## PFE0570w – MATH and LRR domain-containing protein PFE0570w, Plasmodium falciparum [Q8I3Z1]

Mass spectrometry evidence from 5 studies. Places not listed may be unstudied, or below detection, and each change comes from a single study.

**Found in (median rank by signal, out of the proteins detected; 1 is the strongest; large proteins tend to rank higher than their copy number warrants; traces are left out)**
asexual blood stage (Plasmodium falciparum with Homo sapiens)  no. 880 of 5900 (1 study)
cultured cells  no. 1100 of 3800 (2 studies, 660 to 1600)
gametocytes  no. 1300 of 3300 (2 studies, 990 to 1500)

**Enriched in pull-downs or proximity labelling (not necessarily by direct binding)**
streptavidin pull-downs from Plasmodium falciparum PfPhIL1-BirA-GFP blood-stage parasites vs streptavidin pull-downs from Plasmodium falciparum 3D7 blood-stage parasites | PhIL1-BirA-GFP with biotin vs wild-type 3D7 with biotin | 3x (n=2)